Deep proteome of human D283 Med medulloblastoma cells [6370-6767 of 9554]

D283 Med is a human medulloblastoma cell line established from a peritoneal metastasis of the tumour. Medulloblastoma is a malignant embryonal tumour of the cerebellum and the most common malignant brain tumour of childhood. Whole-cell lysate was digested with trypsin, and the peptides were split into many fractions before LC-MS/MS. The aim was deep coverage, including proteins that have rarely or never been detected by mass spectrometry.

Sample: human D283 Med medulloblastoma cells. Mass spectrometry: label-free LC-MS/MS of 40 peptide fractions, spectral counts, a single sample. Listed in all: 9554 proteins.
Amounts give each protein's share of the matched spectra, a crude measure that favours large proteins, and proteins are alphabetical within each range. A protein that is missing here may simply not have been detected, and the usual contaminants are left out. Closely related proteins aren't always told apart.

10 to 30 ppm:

| Gene | Protein id |
| --- | --- |
| AASDH | Q4L235 |
| ABCC8 | Q09428 |
| ACOT11 | Q8WXI4 |
| ADPRS | Q9NX46 |
| ADRM1 | Q16186 |
| AHR | P35869 |
| AIDA | Q96BJ3 |
| ALDH1A3 | P47895 |
| ALG13 | Q9NP73 |
| AMIGO1 | Q86WK6 |
| AMZ2 | Q86W34 |
| ANKMY2 | Q8IV38 |
| ANTXR2 | P58335 |
| ARHGAP24 | Q8N264 |
| ARPC5L | Q9BPX5 |
| ARRDC1 | Q8N5I2 |
| ARSB | P15848 |
| ASIC1 | P78348 |
| ATRIP | Q8WXE1 |
| AZI2 | Q9H6S1 |
| B4GALNT1 | Q00973 |
| B4GALT3 | O60512 |
| B4GALT7 | Q9UBV7 |
| B4GAT1 | O43505 |
| BANP | Q8N9N5 |
| BBS7 | Q8IWZ6 |
| BCL2L1 | Q07817 |
| BDH2 | Q9BUT1 |
| BID | P55957 |
| BLOC1S1 | P78537 |
| BLOC1S5 | Q8TDH9 |
| BMF | Q96LC9 |
| BMPR1A | P36894 |
| BSCL2 | Q96G97 |
| C18orf21 | Q32NC0 |
| C19orf25 | Q9UFG5 |
| C1GALT1 | Q9NS00 |
| C8orf33 | Q9H7E9 |
| CAAP1 | Q9H8G2 |
| CALB2 | P22676 |
| CALD1 | Q05682 |
| CAMK1D | Q8IU85 |
| CASP2 | P42575 |
| CCDC138 | Q96M89 |
| CCDC174 | Q6PII3 |
| CCNYL1 | Q8N7R7 |
| CDC42EP3 | Q9UKI2 |
| CENPK | Q9BS16 |
| CENPVL3/CENPVL2 | A0A0U1RRI6 |
| CEP68 | Q76N32 |
| CES3 | Q6UWW8 |
| CETN2 | P41208 |
| CHMP1B | Q7LBR1 |
| CHMP3 | Q9Y3E7 |
| CHMP6 | Q96FZ7 |
| CHN1 | P15882 |
| CHRAC1 | Q9NRG0 |
| CHSY3 | Q70JA7 |
| CILP2 | Q8IUL8 |
| CKM | P06732 |
| CLASRP | Q8N2M8 |
| CLK4 | Q9HAZ1 |
| CNKSR2 | Q8WXI2 |
| CNNM1 | Q9NRU3 |
| CNRIP1 | Q96F85 |
| COBLL1 | Q53SF7 |
| CPLANE1 | Q9H799 |
| CRIPT | Q9P021 |
| CRYZL1 | O95825 |
| CTBS | Q01459 |
| CTTN | Q14247 |
| CXXC5 | Q7LFL8 |
| CYTH1 | Q15438 |
| DAB1 | O75553 |
| DAB2 | P98082 |
| DAPK3 | O43293 |
| DCTN3 | O75935 |
| DCTN6 | O00399 |
| DCUN1D1 | Q96GG9 |
| DCUN1D5 | Q9BTE7 |
| DEAF1 | O75398 |
| DENND11 | A4D1U4 |
| DET1 | Q7L5Y6 |
| DGAT1 | O75907 |
| DGCR2 | P98153 |
| DMAC2 | Q9NW81 |
| DNAJB12 | Q9NXW2 |
| DNAJC15 | Q9Y5T4 |
| DOP1A | Q5JWR5 |
| DPH1 | Q9BZG8 |
| DPH2 | Q9BQC3 |
| DSCAML1 | Q8TD84 |
| DUSP14 | O95147 |
| DYNLRB1 | Q9NP97 |
| EFCAB14 | O75071 |
| ELMO1 | Q92556 |
| ENDOD1 | O94919 |
| ENTPD5 | O75356 |
| ETAA1 | Q9NY74 |
| EURL | Q9NYK6 |
| EYS | Q5T1H1 |
| F8A1 | P23610 |
| FAM185A | Q8N0U4 |
| FAM20B | O75063 |
| FAM219B | Q5XKK7 |
| FAM3A | P98173 |
| FAM76B | Q5HYJ3 |
| FBRS | Q9HAH7 |
| FBXO22 | Q8NEZ5 |
| FBXO28 | Q9NVF7 |
| FCHSD2 | O94868 |
| FDX2 | Q6P4F2 |
| FGD6 | Q6ZV73 |
| FKBP1A | P62942 |
| FKTN | O75072 |
| FRRS1 | Q6ZNA5 |
| FSTL1 | Q12841 |
| FTL | P02792 |
| FTSJ1 | Q9UET6 |
| FUT10 | Q6P4F1 |
| FZD1 | Q9UP38 |
| GFOD1 | Q9NXC2 |
| GID8 | Q9NWU2 |
| GIGYF1 | O75420 |
| GINS1 | Q14691 |
| GJC1 | P36383 |
| GMFB | P60983 |
| GNPDA2 | Q8TDQ7 |
| GNPNAT1 | Q96EK6 |
| GORASP1 | Q9BQQ3 |
| GPBP1 | Q86WP2 |
| GPN1 | Q9HCN4 |
| GPX4 | P36969 |
| GRIK3 | Q13003 |
| GRPEL1 | Q9HAV7 |
| GSTM2 | P28161 |
| GTPBP8 | Q8N3Z3 |
| HBP1 | O60381 |
| HDGFL3 | Q9Y3E1 |
| HECTD2 | Q5U5R9 |
| HOOK3 | Q86VS8 |
| IER3IP1 | Q9Y5U9 |
| IFT56 | A0AVF1 |
| ING3 | Q9NXR8 |
| INO80D | Q53TQ3 |
| INTS15 | Q96N11 |
| ITPRIPL1 | Q6GPH6 |
| JMJD7 | P0C870 |
| JUN | P05412 |
| KCTD15 | Q96SI1 |
| KIAA1549 | Q9HCM3 |
| KICS2 | Q96MD2 |
| KIF27 | Q86VH2 |
| KIRREL2 | Q6UWL6 |
| KLHL26 | Q53HC5 |
| KLHL4 | Q9C0H6 |
| KNSTRN | Q9Y448 |
| KPTN | Q9Y664 |
| LAGE3 | Q14657 |
| LAMTOR4 | Q0VGL1 |
| LANCL2 | Q9NS86 |
| LMO3 | Q8TAP4 |
| LNX2 | Q8N448 |
| LRRC45 | Q96CN5 |
| MAD2L1BP | Q15013 |
| MANBA | O00462 |
| MAP3K21 | Q5TCX8 |
| MAP3K3 | Q99759 |
| MAPK12 | P53778 |
| MAPRE3 | Q9UPY8 |
| MARCHF7 | Q9H992 |
| MATN2 | O00339 |
| MBD6 | Q96DN6 |
| MED10 | Q9BTT4 |
| MED9 | Q9NWA0 |
| Mgu | P10746 |
| MICOS13 | Q5XKP0 |
| MIPOL1 | Q8TD10 |
| MON1B | Q7L1V2 |
| MPDU1 | O75352 |
| MPHOSPH9 | Q99550 |
| MPZL1 | O95297 |
| MREG | Q8N565 |
| MRPL55 | Q7Z7F7 |
| MRPS16 | Q9Y3D3 |
| MRPS18A | Q9NVS2 |
| MRPS26 | Q9BYN8 |
| MRRF | Q96E11 |
| MSRA | Q9UJ68 |
| MT-CYB | P00156 |
| MTERF1 | Q99551 |
| MTHFD2L | Q9H903 |
| MTRR | Q9UBK8 |
| MTSS1 | O43312 |
| MTX2 | O75431 |
| MVB12A | Q96EY5 |
| MVB12B | Q9H7P6 |
| MYCBP | Q99417 |
| MYORG | Q6NSJ0 |
| NABP2 | Q9BQ15 |
| NADK | O95544 |
| NCK2 | O43639 |
| NDRG2 | Q9UN36 |
| NDUFA8 | P51970 |
| NDUFB11 | Q9NX14 |
| NDUFB3 | O43676 |
| NECAP1 | Q8NC96 |
| NEK2 | P51955 |
| NEUROG1 | Q92886 |
| NFAT5 | O94916 |
| NFATC3 | Q12968 |
| NGRN | Q9NPE2 |
| NIBAN1 | Q9BZQ8 |
| NMT2 | O60551 |
| NOVA2 | Q9UNW9 |
| NPHP4 | O75161 |
| NRBF2 | Q96F24 |
| NSMCE2 | Q96MF7 |
| NSUN3 | Q9H649 |
| NUB1 | Q9Y5A7 |
| NXN | Q6DKJ4 |
| OGFOD3 | Q6PK18 |
| OSBPL10 | Q9BXB5 |
| PACC1 | Q9H813 |
| PACSIN1 | Q9BY11 |
| PAG1 | Q9NWQ8 |
| PALM | O75781 |
| PAXX | Q9BUH6 |
| PBLD | P30039 |
| PCGF6 | Q9BYE7 |
| PDCL3 | Q9H2J4 |
| PDSS1 | Q5T2R2 |
| PEF1 | Q9UBV8 |
| PEX7 | O00628 |
| PFDN1 | O60925 |
| PHAF1 | Q9BSU1 |
| PHLDA1 | Q8WV24 |
| PHOX2A | O14813 |
| PHYH | O14832 |
| PIGU | Q9H490 |
| PIP5K1C | O60331 |
| PIPOX | Q9P0Z9 |
| PITHD1 | Q9GZP4 |
| PITPNC1 | Q9UKF7 |
| PLCB1 | Q9NQ66 |
| PLCG2 | P16885 |
| PLEKHA4 | Q9H4M7 |
| PLXND1 | Q9Y4D7 |
| PNMA1 | Q8ND90 |
| POLR2L | P62875 |
| POSTN | Q15063 |
| PPP1R12C | Q9BZL4 |
| PPP1R15B | Q5SWA1 |
| PPP1R2 | P41236 |
| PPTC7 | Q8NI37 |
| PRDM11 | Q9NQV5 |
| PROSER1 | Q86XN7 |
| PSMC3IP | Q9P2W1 |
| PTEN | P60484 |
| RAB11FIP2 | Q7L804 |
| RAB12 | Q6IQ22 |
| RAB27A | P51159 |
| RAB3IP | Q96QF0 |
| RAB4A | P20338 |
| RAB4B | P61018 |
| RAB9B | Q9NP90 |
| RABGEF1 | Q9UJ41 |
| RABIF | P47224 |
| RABL2B | Q9UNT1 |
| RALYL | Q86SE5 |
| RAMAC | Q9BTL3 |
| RAP2B | P61225 |
| RAVER2 | Q9HCJ3 |
| RBBP8 | Q99708 |
| RBL2 | Q08999 |
| RBP7 | Q96R05 |
| RCBTB2 | O95199 |
| REEP3 | Q6NUK4 |
| RFK | Q969G6 |
| RIC8B | Q9NVN3 |
| RILPL1 | Q5EBL4 |
| RIMOC1 | A6NDU8 |
| RIOK2 | Q9BVS4 |
| RND3 | P61587 |
| ROGDI | Q9GZN7 |
| RP1L1 | Q8IWN7 |
| RPS29 | P62273 |
| RSRC1 | Q96IZ7 |
| RWDD2B | P57060 |
| RWDD4 | Q6NW29 |
| S100A13 | Q99584 |
| S100PBP | Q96BU1 |
| SAMD8 | Q96LT4 |
| SAMD9 | Q5K651 |
| SCD | O00767 |
| SEC24D | O94855 |
| SETD9 | Q8NE22 |
| SGPP1 | Q9BX95 |
| SIX2 | Q9NPC8 |
| SLAIN1 | Q8ND83 |
| SLC13A4 | Q9UKG4 |
| SLC15A4 | Q8N697 |
| SLC1A7 | O00341 |
| SLC25A23 | Q9BV35 |
| SLC33A1 | O00400 |
| SLC35A1 | P78382 |
| SLC35A2 | P78381 |
| SLC35A3 | Q9Y2D2 |
| SLC35C1 | Q96A29 |
| SLC35E2B | P0CK96 |
| SLC38A2 | Q96QD8 |
| SLC39A6 | Q13433 |
| SLC43A3 | Q8NBI5 |
| SLC7A6 | Q92536 |
| SLX4IP | Q5VYV7 |
| SMOC1 | Q9H4F8 |
| SMYD2 | Q9NRG4 |
| SNAP29 | O95721 |
| SNRK | Q9NRH2 |
| SNRNP48 | Q6IEG0 |
| SNX7 | Q9UNH6 |
| SOX13 | Q9UN79 |
| SPDL1 | Q96EA4 |
| SRA1 | Q9HD15 |
| ST3GAL4 | Q11206 |
| ST7L | Q8TDW4 |
| ST8SIA3 | O43173 |
| STX10 | O60499 |
| STX11 | O75558 |
| STX16 | O14662 |
| SUGCT | Q9HAC7 |
| SUV39H1 | O43463 |
| SYNGAP1 | Q96PV0 |
| TADA1 | Q96BN2 |
| TAF9 | Q16594 |
| TET3 | O43151 |
| THOC7 | Q6I9Y2 |
| TIMMDC1 | Q9NPL8 |
| TLE6 | Q9H808 |
| TLK1 | Q9UKI8 |
| TMBIM6 | P55061 |
| TMCC1 | O94876 |
| TMEM161B | Q8NDZ6 |
| TMEM38A | Q9H6F2 |
| TMEM39A | Q9NV64 |
| TP53I3 | Q53FA7 |
| TPCN1 | Q9ULQ1 |
| TPRG1L | Q5T0D9 |
| TRAF6 | Q9Y4K3 |
| TRAPPC14 | Q8WVR3 |
| TRIL | Q7L0X0 |
| TRIM39 | Q9HCM9 |
| TRMT44 | Q8IYL2 |
| TRMT61B | Q9BVS5 |
| TRO | Q12816 |
| TTC39C | Q8N584 |
| TTC9C | Q8N5M4 |
| TUB | P50607 |
| TUFT1 | Q9NNX1 |
| TXN2 | Q99757 |
| TXNRD3 | Q86VQ6 |
| UBAC1 | Q9BSL1 |
| UBE2J1 | Q9Y385 |
| UNC119 | Q13432 |
| USP1 | O94782 |
| UXT | Q9UBK9 |
| VPS54 | Q9P1Q0 |
| WDFY2 | Q96P53 |
| XKR7 | Q5GH72 |
| YBX2 | Q9Y2T7 |
| ZBTB12 | Q9Y330 |
| ZBTB45 | Q96K62 |
| ZBTB8A | Q96BR9 |
| ZC3H10 | Q96K80 |
| ZC3H6 | P61129 |
| ZCCHC14 | Q8WYQ9 |
| ZCCHC7 | Q8N3Z6 |
| ZDHHC6 | Q9H6R6 |
| ZFAT | Q9P243 |
| ZFP90 | Q8TF47 |
| ZNF136 | P52737 |
| ZNF195 | O14628 |
| ZNF226 | Q9NYT6 |
| ZNF329 | Q86UD4 |
| ZNF35 | P13682 |
| ZNF385B | Q569K4 |
| ZNF414 | Q96IQ9 |
| ZNF430 | Q9H8G1 |
| ZNF502 | Q8TBZ5 |
| ZNF572 | Q7Z3I7 |
| ZNF597 | Q96LX8 |
| ZNF696 | Q9H7X3 |
| ZNF711 | Q9Y462 |
| ZNF771 | Q7L3S4 |
| ZNF79 | Q15937 |
| ZSCAN21 | Q9Y5A6 |
| ZSCAN25 | Q6NSZ9 |
| ZWINT | O95229 |